Title: Human plasma metabolites immediately after a 90-minute endurance run compared with before it

Blood plasma was drawn from young adult volunteers before, and again right after, a 90-minute outdoor run at 75–80% of their heart rate, so each person serves as their own baseline. A banana of about 100 g was eaten between the baseline draw and the run. Metabolites were measured with a targeted LC-MS/MS panel.

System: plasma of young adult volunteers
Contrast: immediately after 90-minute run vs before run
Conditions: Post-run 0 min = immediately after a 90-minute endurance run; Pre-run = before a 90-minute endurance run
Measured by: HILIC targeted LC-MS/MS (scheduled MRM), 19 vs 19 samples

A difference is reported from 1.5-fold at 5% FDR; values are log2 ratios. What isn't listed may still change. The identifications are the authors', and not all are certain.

Of 392 compounds compared, 41 were higher and 2 lower in “Post-run 0 min” than in “Pre-run”.

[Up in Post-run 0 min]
Glycerol	+1.9, 19/19 agree
CAR 6:0	+1.9, 19/19 agree
Succinic acid	+1.7, 19/19 agree
CAR 12:0	+1.7, 19/19 agree
Dopamine	+1.6, 19/19 agree
CAR 12:1	+1.6, 19/19 agree
CAR 14:0	+1.6, 19/19 agree
CAR 14:1;OH	+1.5, 18/19 agree
CAR 8:0	+1.4, 18/19 agree
Malic acid	+1.3, 19/19 agree
CAR 18:1;O	+1.3, 18/19 agree
CAR 10:1	+1.3, 19/19 agree
Tiglylglycine	+1.3, 19/19 agree
13-HODE	+1.3, 18/19 agree
Oleic acid	+1.2, 18/19 agree
Fumaric acid	+1.2, 19/19 agree
CAR 10:0	+1.2, 19/19 agree
CAR 16:1	+1.2, 17/19 agree
Linoleic acid	+1.2, 18/19 agree
Xanthine	+1.1, 19/19 agree
5-HETE	+1.1, 18/19 agree
CAR 3:0;DC	+1.1, 19/19 agree
CAR 4:0	+1.1, 19/19 agree
Hypoxanthine	+1.0, 18/19 agree
Vanillylmandelic acid	+1.0, 19/19 agree
CAR 12:0;O	+1.0, 18/19 agree
Lactic acid	+1.0, 17/19 agree
cAMP	+0.9, 18/19 agree
Xanthosine	+0.8, 18/19 agree
MHPG sulfate	+0.8, 18/19 agree
CAR 20:4	+0.8, 18/19 agree
Oxaloacetic acid	+0.7, 17/19 agree
CAR 18:1	+0.7, 17/19 agree
15-HETE	+0.7, 15/19 agree
CAR 18:2	+0.7, 18/19 agree
CAR 16:0;OH	+0.7, 18/19 agree
CAR 3:0	+0.7, 19/19 agree
Aminoadipic acid	+0.7, 19/19 agree
Carnosine	+0.7, 16/19 agree
Aldosterone	+0.6, 17/19 agree
CAR 16:1;O	+0.6, 17/19 agree

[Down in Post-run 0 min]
Cytidine	-1.7, 16/19 agree
Hydroxyproline	-0.6, 16/19 agree

Glycerol, free fatty acids and a broad range of medium- and long-chain acylcarnitines rise together, which fits fat release from adipose tissue and heavy mitochondrial fatty-acid oxidation. Lactate, the TCA intermediates succinate, malate and fumarate, and the purine breakdown products hypoxanthine and xanthine also increase, while cytidine falls. The banana eaten before the run and the loss of plasma volume during exercise may contribute to some rises; bananas contain dopamine, for example.